== S-adenosylmethionine-dependent methyltransferase Rv2258c (Rv2258c), Mycobacterium tuberculosis ==

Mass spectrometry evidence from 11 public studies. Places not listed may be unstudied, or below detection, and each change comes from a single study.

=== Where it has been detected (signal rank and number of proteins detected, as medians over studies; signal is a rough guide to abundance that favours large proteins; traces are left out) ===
* cultured cells | rank 430 of 2000 (11 studies, middle half 350 to 580)

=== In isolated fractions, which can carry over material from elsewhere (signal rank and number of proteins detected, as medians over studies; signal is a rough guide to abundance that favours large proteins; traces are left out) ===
* cultured cells, culture medium | rank 200 of 780 (1 study)

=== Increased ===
* corramycin (0.125x MIC, 5 d) vs DMSO — Mycobacterium tuberculosis H37Ra cells grown in 7H9 medium with OADC — 1.5x (n=4)